Title: Cavia porcellus Pdcd6ip (BRO1 domain-containing protein) [H0V0D8]

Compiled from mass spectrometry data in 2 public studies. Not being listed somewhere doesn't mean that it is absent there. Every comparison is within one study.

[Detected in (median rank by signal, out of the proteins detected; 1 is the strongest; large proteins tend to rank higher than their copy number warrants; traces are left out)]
• choroid; #120 of 6700 (1 study)
• retina; #150 of 6600 (1 study)
• sclera; #160 of 6100 (1 study)
• cochlea; #360 of 1300 (1 study)